**Os04g0606500 protein (Os04g0606500) in Oryza sativa**

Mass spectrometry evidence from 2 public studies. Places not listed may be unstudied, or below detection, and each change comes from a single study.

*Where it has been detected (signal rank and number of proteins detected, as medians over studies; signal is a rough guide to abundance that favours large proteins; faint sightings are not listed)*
- shoot [#2700 of 4300 (1 study)]
- shoot (Oryza sativa with Rhizoctonia solani) [#2800 of 4300 (1 study)]

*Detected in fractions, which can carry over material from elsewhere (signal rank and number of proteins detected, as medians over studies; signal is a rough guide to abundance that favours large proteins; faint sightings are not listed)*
- etiolated seedling, plasma membrane [#200 of 1500 (1 study)]
- leaf sheath, plasma membrane [#290 of 1900 (1 study)]
- shoot, extracellular vesicles [#890 of 3900 (1 study)]
- shoot, extracellular vesicles (Oryza sativa with Rhizoctonia solani) [#860 of 3300 (1 study)]